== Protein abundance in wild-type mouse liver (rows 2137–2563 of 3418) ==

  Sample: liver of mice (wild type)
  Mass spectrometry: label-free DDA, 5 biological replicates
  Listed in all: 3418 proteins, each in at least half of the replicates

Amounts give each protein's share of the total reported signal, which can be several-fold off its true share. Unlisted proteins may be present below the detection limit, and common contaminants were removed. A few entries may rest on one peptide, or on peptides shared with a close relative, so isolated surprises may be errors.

Plod1 [Q9R0E2]: 20 ppm; Igh-VJ558 [P01758]: 20 ppm; Sqstm1 [Q64337]: 19 ppm; Cdkn2aip [Q8BI72]: 19 ppm; Nat2 [P50295]: 19 ppm; Cxadr [P97792]: 19 ppm; Araf [P04627]: 19 ppm; Atp12a [Q9Z1W8]: 19 ppm; Smc3 [Q9CW03]: 19 ppm; Lyrm4 [Q8K215]: 19 ppm; Arl8b [Q9CQW2]: 19 ppm; Prune1 [Q8BIW1]: 19 ppm; Abcg2 [Q7TMS5]: 19 ppm; Mrpl37 [Q921S7]: 19 ppm; Zxdb [A2CE44]: 19 ppm; Cyba [Q61462]: 19 ppm; Nid2 [O88322]: 19 ppm; Itga5 [P11688]: 19 ppm; Ykt6 [Q9CQW1]: 19 ppm; Orm1 [Q60590]: 19 ppm; Erg28 [Q9ERY9]: 19 ppm; Uchl3 [Q9JKB1]: 19 ppm; Mrpl38 [Q8K2M0]: 19 ppm; Agk [Q9ESW4]: 19 ppm; Dap [Q91XC8]: 19 ppm; Coa3 [Q9D2R6]: 19 ppm; Exosc8 [Q9D753]: 19 ppm; Mrpl46 [Q9EQI8]: 19 ppm.
Hmgn5 [Q9JL35]: 19 ppm; Nt5c3a [Q9D020]: 19 ppm; Rcn2 [Q8BP92]: 19 ppm; F11r [O88792]: 19 ppm; Maoa [Q64133]: 19 ppm; Mrpl4 [Q9DCU6]: 19 ppm; Ube2v1 [Q9CZY3]: 19 ppm; Plac8 [Q9JI48]: 18 ppm; Mrps27 [Q8BK72]: 18 ppm; Yrdc [Q3U5F4]: 18 ppm; Itga1 [Q3V3R4]: 18 ppm; Tmco1 [Q921L3]: 18 ppm; Anp32b [Q9EST5]: 18 ppm; Ermp1 [Q3UVK0]: 18 ppm; Mrps23 [Q8VE22]: 18 ppm; Slc38a4 [Q8R1S9]: 18 ppm; Slc29a1 [Q9JIM1]: 18 ppm; H2-D1 [P01899]: 18 ppm; Flnc [Q8VHX6]: 18 ppm; Selenof [Q9ERR7]: 18 ppm; Aup1 [P70295]: 18 ppm; Tjp2 [Q9Z0U1]: 18 ppm; Lyz2 [P08905]: 18 ppm; Hbs1l [Q69ZS7]: 18 ppm; Trnp1 [Q80ZI1]: 18 ppm; Armc1 [Q9D7A8]: 18 ppm; Nipbl [Q6KCD5]: 18 ppm; Rbm25 [B2RY56]: 18 ppm.
Vmp1 [Q99KU0]: 18 ppm; Mgat2 [Q921V5]: 18 ppm; Glb1 [P23780]: 18 ppm; Npm3 [Q9CPP0]: 18 ppm; Tomm34 [Q9CYG7]: 18 ppm; Cisd2 [Q9CQB5]: 18 ppm; Tubb6 [Q922F4]: 18 ppm; Tdo2 [P48776]: 18 ppm; Pdhx [Q8BKZ9]: 18 ppm; Rab32 [Q9CZE3]: 18 ppm; Vti1b [O88384]: 18 ppm; Ptma [P26350]: 18 ppm; Golph3 [Q9CRA5]: 18 ppm; Ppp1r11 [Q8K1L5]: 18 ppm; Pin1 [Q9QUR7]: 18 ppm; Tm6sf2 [Q8R1J1]: 18 ppm; Pck2 [Q8BH04]: 18 ppm; Pip4k2a [O70172]: 18 ppm; Marchf5 [Q3KNM2]: 17 ppm; Tango2 [P54797]: 17 ppm; Soat2 [O88908]: 17 ppm; Qtrt1 [Q9JMA2]: 17 ppm; Adss1 [P28650]: 17 ppm; Ppp6c [Q9CQR6]: 17 ppm; Xdh [Q00519]: 17 ppm; Agps [Q8C0I1]: 17 ppm; Adpgk [Q8VDL4]: 17 ppm; Txndc17 [Q9CQM5]: 17 ppm.
Ugdh [O70475]: 17 ppm; Ralb [Q9JIW9]: 17 ppm; Tmed1 [Q3V009]: 17 ppm; Ppp1cc [P63087]: 17 ppm; Znf326 [O88291]: 17 ppm; Ipo7 [Q9EPL8]: 17 ppm; Tmem38b [Q9DAV9]: 17 ppm; Hs1bp3 [Q3TC93]: 17 ppm; Pfdn1 [Q9CWM4]: 17 ppm; Sf3b5 [Q923D4]: 17 ppm; Zmpste24 [Q80W54]: 17 ppm; Bche [Q03311]: 17 ppm; Bri3bp [Q8BXV2]: 17 ppm; Fhl1 [P97447]: 17 ppm; Abhd6 [Q8R2Y0]: 17 ppm; Emc2 [Q9CRD2]: 17 ppm; Sorbs1 [Q62417]: 17 ppm; Lpcat3 [Q91V01]: 17 ppm; Ogfr [Q99PG2]: 17 ppm; Nifk [Q91VE6]: 17 ppm; Eml4 [Q3UMY5]: 16 ppm; Pfkfb1 [P70266]: 16 ppm; Col12a1 [Q60847]: 16 ppm; Slc7a2 [P18581]: 16 ppm; Ppp1r3g [Q9CW07]: 16 ppm; Snx18 [Q91ZR2]: 16 ppm; Arhgef1 [Q61210]: 16 ppm; Ifitm3 [Q9CQW9]: 16 ppm.
Ndufa3 [Q9CQ91]: 16 ppm; Ptpra [P18052]: 16 ppm; Emc8 [O70378]: 16 ppm; Usp19 [Q3UJD6]: 16 ppm; Rdh11 [Q9QYF1]: 16 ppm; Epb41l5 [Q8BGS1]: 16 ppm; Mrpl22 [Q8BU88]: 16 ppm; Hmga1 [P17095]: 16 ppm; Eps15l1 [Q60902]: 16 ppm; Cyp3a41a [Q9JMA7]: 16 ppm; Kpna2 [P52293]: 16 ppm; Stim1 [P70302]: 16 ppm; Ado [Q6PDY2]: 16 ppm; Tuba1b [P05213]: 16 ppm; Tmem165 [P52875]: 16 ppm; Sod3 [O09164]: 16 ppm; Anxa11 [P97384]: 16 ppm; Pym1 [Q8CHP5]: 16 ppm; Yif1a [Q91XB7]: 16 ppm; Magt1 [Q9CQY5]: 16 ppm; Atn1 [O35126]: 16 ppm; Clmn [Q8C5W0]: 16 ppm; Atp6v1g1 [Q9CR51]: 16 ppm; Rhot1 [Q8BG51]: 16 ppm; Ezr [P26040]: 16 ppm; Thumpd1 [Q99J36]: 16 ppm; Atp6v1f [Q9D1K2]: 16 ppm; Mrpl23 [O35972]: 16 ppm.
Kank2 [Q8BX02]: 15 ppm; Pfdn6 [Q03958]: 15 ppm; Mrpl58 [Q8R035]: 15 ppm; Kpna1 [Q60960]: 15 ppm; Ddc [O88533]: 15 ppm; Septin10 [Q8C650]: 15 ppm; Gga1 [Q8R0H9]: 15 ppm; Smarcc2 [Q6PDG5]: 15 ppm; Spta1 [P08032]: 15 ppm; Mthfs [Q9D110]: 15 ppm; Lsm6 [P62313]: 15 ppm; Ubap2 [Q91VX2]: 15 ppm; Mrps35 [Q8BJZ4]: 15 ppm; Atp6v0a1 [Q9Z1G4]: 15 ppm; Hdac1 [O09106]: 15 ppm; Nhlrc2 [Q8BZW8]: 15 ppm; Slc38a3 [Q9DCP2]: 15 ppm; Rab8a [P55258]: 15 ppm; Stx5 [Q8K1E0]: 15 ppm; Bag3 [Q9JLV1]: 15 ppm; Skp1 [Q9WTX5]: 15 ppm; Abcb10 [Q9JI39]: 15 ppm; Serpind1 [P49182]: 15 ppm; G6pdx [Q00612]: 15 ppm; Rnps1 [Q99M28]: 15 ppm; Smim20 [D3Z7Q2]: 15 ppm; Synpo2l [Q8BWB1]: 15 ppm; Hdac6 [Q9Z2V5]: 15 ppm.
Ube2v2 [Q9D2M8]: 15 ppm; Serping1 [P97290]: 15 ppm; Auh [Q9JLZ3]: 15 ppm; Wdr5 [P61965]: 15 ppm; Hectd1 [Q69ZR2]: 15 ppm; U2surp [Q6NV83]: 15 ppm; Dhrs13 [Q5SS80]: 15 ppm; Lsr [Q99KG5]: 15 ppm; Sco2 [Q8VCL2]: 15 ppm; Necap2 [Q9D1J1]: 15 ppm; Twf2 [Q9Z0P5]: 15 ppm; Plxnb2 [B2RXS4]: 15 ppm; Eml2 [Q7TNG5]: 15 ppm; Ctsl [P06797]: 14 ppm; Tsg101 [Q61187]: 14 ppm; Polr2b [Q8CFI7]: 14 ppm; Golga3 [P55937]: 14 ppm; Gsk3b [Q9WV60]: 14 ppm; Mrpl11 [Q9CQF0]: 14 ppm; Qsox1 [Q8BND5]: 14 ppm; Hdhd2 [Q3UGR5]: 14 ppm; Nudt4 [Q8R2U6]: 14 ppm; Zc3h18 [Q0P678]: 14 ppm; Plod3 [Q9R0E1]: 14 ppm; Tsnax [Q9QZE7]: 14 ppm; Mrrf [Q9D6S7]: 14 ppm; Tial1 [P70318]: 14 ppm; Isca2 [Q9DCB8]: 14 ppm.
Ago2 [Q8CJG0]: 14 ppm; Smarca5 [Q91ZW3]: 14 ppm; Pgghg [Q8BP56]: 14 ppm; Nup35 [Q8R4R6]: 14 ppm; Rbms1 [Q91W59]: 14 ppm; Znf706 [Q9D115]: 14 ppm; Dync1li2 [Q6PDL0]: 14 ppm; Atp4a [Q64436]: 14 ppm; Eif4e [P63073]: 14 ppm; Yme1l1 [O88967]: 14 ppm; Mecp2 [Q9Z2D6]: 14 ppm; Ece1 [Q4PZA2]: 14 ppm; Slc30a7 [Q9JKN1]: 14 ppm; Dgat1 [Q9Z2A7]: 14 ppm; Sec16a [E9QAT4]: 14 ppm; Snrpa1 [P57784]: 14 ppm; Guk1 [Q64520]: 14 ppm; Sh3gl1 [Q62419]: 14 ppm; Mrps26 [Q80ZS3]: 14 ppm; H2-K1 [P01901]: 14 ppm; Pacsin3 [Q99JB8]: 14 ppm; Dis3 [Q9CSH3]: 14 ppm; Sepsecs [Q6P6M7]: 14 ppm; Bcs1l [Q9CZP5]: 14 ppm; Uqcc4 [Q6RUT7]: 14 ppm; Casp6 [O08738]: 14 ppm; Acot3 [Q9QYR7]: 14 ppm; Synj2bp [Q9D6K5]: 14 ppm.
Atp6v1d [P57746]: 14 ppm; Mrpl18 [Q9CQL5]: 14 ppm; Mob1b [Q8BPB0]: 14 ppm; Gfpt1 [P47856]: 14 ppm; Uros [P51163]: 14 ppm; Npc2 [Q9Z0J0]: 13 ppm; Get3 [O54984]: 13 ppm; Hcls1 [P49710]: 13 ppm; Xrn2 [Q9DBR1]: 13 ppm; Vasp [P70460]: 13 ppm; Crkl [P47941]: 13 ppm; Rbm17 [Q8JZX4]: 13 ppm; Ptgs1 [P22437]: 13 ppm; Lemd3 [Q9WU40]: 13 ppm; Ubqln4 [Q99NB8]: 13 ppm; Erc1 [Q99MI1]: 13 ppm; Pnkp [Q9JLV6]: 13 ppm; Mindy1 [Q76LS9]: 13 ppm; Sorbs3 [Q9R1Z8]: 13 ppm; Nfu1 [Q9QZ23]: 13 ppm; Lnpep [Q8C129]: 13 ppm; Lamtor5 [Q9D1L9]: 13 ppm; Abca1 [P41233]: 13 ppm; Slc33a1 [Q99J27]: 13 ppm; Qki [Q9QYS9]: 13 ppm; Ppp4r2 [Q0VGB7]: 13 ppm; Ncor2 [Q9WU42]: 13 ppm; Ndufb2 [Q9CPU2]: 13 ppm.
Gtf2i [Q9ESZ8]: 13 ppm; Myoz1 [Q9JK37]: 13 ppm; Hmgb3 [O54879]: 13 ppm; Hspa4l [P48722]: 13 ppm; Mrps9 [Q9D7N3]: 13 ppm; Ppm1f [Q8CGA0]: 13 ppm; Abcb1b [P06795]: 13 ppm; Nploc4 [P60670]: 13 ppm; Mcrip2 [Q9CQB2]: 13 ppm; Slc35b2 [Q91ZN5]: 13 ppm; Ldah [Q8BVA5]: 13 ppm; Psme3 [P61290]: 13 ppm; Tmem131 [O70472]: 13 ppm; Slc2a9 [Q3T9X0]: 13 ppm; Bax [Q07813]: 13 ppm; Drg2 [Q9QXB9]: 13 ppm; Cavin1 [O54724]: 13 ppm; Abca6 [Q8K441]: 13 ppm; Fzd8 [Q61091]: 13 ppm; Pex5 [O09012]: 12 ppm; Slc25a21 [Q8BZ09]: 12 ppm; Slc35e1 [Q8CD26]: 12 ppm; Ccnk [O88874]: 12 ppm; Stat2 [Q9WVL2]: 12 ppm; Pacsin2 [Q9WVE8]: 12 ppm; Washc2 [Q6PGL7]: 12 ppm; Usp47 [Q8BY87]: 12 ppm; Acot1 [O55137]: 12 ppm.
L2hgdh [Q91YP0]: 12 ppm; Ndrg4 [Q8BTG7]: 12 ppm; Lpl [P11152]: 12 ppm; Wasf2 [Q8BH43]: 12 ppm; Fam136a [Q9CR98]: 12 ppm; Ccdc6 [D3YZP9]: 12 ppm; Retreg2 [Q6NS82]: 12 ppm; Ube2o [Q6ZPJ3]: 12 ppm; Galk2 [Q68FH4]: 12 ppm; Trabd [Q99JY4]: 12 ppm; Lclat1 [Q3UN02]: 12 ppm; Spag7 [Q7TNE3]: 12 ppm; Gfm1 [Q8K0D5]: 12 ppm; Birc6 [O88738]: 12 ppm; Emd [O08579]: 12 ppm; Tmem263 [Q9DAM7]: 12 ppm; Mrps30 [Q9D0G0]: 12 ppm; Lsm5 [P62322]: 12 ppm; Dhodh [O35435]: 12 ppm; Lmf2 [Q8C3X8]: 12 ppm; Glipr2 [Q9CYL5]: 12 ppm; Myom1 [Q62234]: 12 ppm; Slc12a7 [Q9WVL3]: 12 ppm; Top2b [Q64511]: 12 ppm; Ptbp3 [Q8BHD7]: 12 ppm; Yif1b [Q9CX30]: 12 ppm; Tyms [P07607]: 12 ppm; Ca1 [P13634]: 12 ppm.
Mrps15 [Q9DC71]: 12 ppm; Mdp1 [Q9D967]: 12 ppm; Grsf1 [Q8C5Q4]: 12 ppm; Acnat1 [A2AKK5]: 12 ppm; Oxct1 [Q9D0K2]: 12 ppm; Ppp1r8 [Q8R3G1]: 12 ppm; Sumo1 [P63166]: 12 ppm; Znf592 [Q8BHZ4]: 12 ppm; Clca3a1 [Q9QX15]: 12 ppm; Rusf1 [Q91W34]: 12 ppm; Slc16a2 [O70324]: 12 ppm; Plpp3 [Q99JY8]: 12 ppm; Tfam [P40630]: 12 ppm; Ufsp2 [Q99K23]: 12 ppm; Prg2 [Q61878]: 12 ppm; Pdia2 [D3Z6P0]: 12 ppm; Iba57 [Q8CAK1]: 12 ppm; Timm13 [P62075]: 12 ppm; Aip [O08915]: 12 ppm; Serpinb1a [Q9D154]: 12 ppm; Slain2 [Q8CI08]: 11 ppm; Rabggtb [P53612]: 11 ppm; Rab21 [P35282]: 11 ppm; Pecam1 [Q08481]: 11 ppm; Dctn1 [O08788]: 11 ppm; Them4 [Q3UUI3]: 11 ppm; Retreg3 [Q9CQV4]: 11 ppm; Ppp1cb [P62141]: 11 ppm.
Galt [Q03249]: 11 ppm; Csrp2 [P97314]: 11 ppm; Plbd1 [Q8VCI0]: 11 ppm; Dpm1 [O70152]: 11 ppm; Ppm1k [Q8BXN7]: 11 ppm; Trmt10c [Q3UFY8]: 11 ppm; Sphk2 [Q9JIA7]: 11 ppm; Sec16b [Q91XT4]: 11 ppm; Copz2 [Q9JHH9]: 11 ppm; Tap2 [P36371]: 11 ppm; Pml [Q60953]: 11 ppm; Ca5a [P23589]: 11 ppm; Angptl3 [Q9R182]: 11 ppm; Tuba1c [P68373]: 11 ppm; Hbz [P06467]: 11 ppm; Nat8f2 [Q8CHQ9]: 11 ppm; Chchd1 [Q9CQA6]: 11 ppm; Cpped1 [Q8BFS6]: 11 ppm; Foxf2 [O54743]: 11 ppm; Six4 [Q61321]: 11 ppm; Pdcd6 [P12815]: 11 ppm; Esyt1 [Q3U7R1]: 11 ppm; Fam234a [Q8C0Z1]: 11 ppm; Smarca4 [Q3TKT4]: 11 ppm; Itpr2 [Q9Z329]: 11 ppm; Kpna4 [O35343]: 11 ppm; Tln2 [Q71LX4]: 11 ppm; Fip1l1 [Q9D824]: 11 ppm.
Ube2j2 [Q6P073]: 11 ppm; Coq5 [Q9CXI0]: 11 ppm; Fbxo22 [Q78JE5]: 11 ppm; Dnajb1 [Q9QYJ3]: 11 ppm; Ccdc85c [E9Q6B2]: 11 ppm; Tmem19 [Q91W52]: 11 ppm; Fmc1 [Q9CR13]: 11 ppm; Lamtor1 [Q9CQ22]: 11 ppm; Hnrnpdl [Q9Z130]: 11 ppm; Pafah2 [Q8VDG7]: 11 ppm; Cyp20a1 [Q8BKE6]: 11 ppm; Tjp3 [Q9QXY1]: 11 ppm; Ergic1 [Q9DC16]: 11 ppm; Zpr1 [Q62384]: 10 ppm; Prpf40a [Q9R1C7]: 10 ppm; Ank3 [G5E8K5]: 10 ppm; Ncbp1 [Q3UYV9]: 10 ppm; Xrcc6 [P23475]: 10 ppm; Gpld1 [O70362]: 10 ppm; Gatm [Q9D964]: 10 ppm; Fscn1 [Q61553]: 10 ppm; Arpc5l [Q9D898]: 10 ppm; Ptpa [P58389]: 10 ppm; Arl6ip5 [Q8R5J9]: 10 ppm; Ablim1 [Q8K4G5]: 10 ppm; Naa30 [Q8CES0]: 10 ppm; Stfa3 [P35173]: 10 ppm; Dnajc19 [Q9CQV7]: 10 ppm.
Ptprf [A2A8L5]: 10 ppm; Dnajc12 [Q9R022]: 10 ppm; Prpf4 [Q9DAW6]: 10 ppm; Yipf6 [Q8BR70]: 10 ppm; Fabp3 [P11404]: 10 ppm; F2 [P19221]: 10 ppm; Abcf2 [Q99LE6]: 10 ppm; Dtymk [P97930]: 10 ppm; Rnf114 [Q9ET26]: 10 ppm; Ssbp1 [Q9CYR0]: 10 ppm; Nudt9 [Q8BVU5]: 10 ppm; Gpat3 [Q8C0N2]: 10 ppm; Usp4 [P35123]: 10 ppm; Serpina3m [Q03734]: 10 ppm; Ppp4r3a [Q6P2K6]: 10 ppm; Setd3 [Q91WC0]: 9.9 ppm; Col13a1 [Q9R1N9]: 9.9 ppm; Rtn3 [Q9ES97]: 9.9 ppm; Rbm15 [Q0VBL3]: 9.9 ppm; Farp2 [Q91VS8]: 9.9 ppm; Rbbp9 [O88851]: 9.9 ppm; Shc1 [P98083]: 9.9 ppm; Eif1a [Q60872]: 9.9 ppm; Tpd52 [Q62393]: 9.8 ppm; Atg16l1 [Q8C0J2]: 9.8 ppm; Cyp2c29 [Q64458]: 9.8 ppm; Elp1 [Q7TT37]: 9.8 ppm; Stx4 [P70452]: 9.7 ppm.
Gmppa [Q922H4]: 9.7 ppm; Myh4 [Q5SX39]: 9.6 ppm; Ik [Q9Z1M8]: 9.6 ppm; Commd6 [Q3V4B5]: 9.6 ppm; Nck1 [Q99M51]: 9.6 ppm; Dlg1 [Q811D0]: 9.6 ppm; Cwf19l1 [Q8CI33]: 9.6 ppm.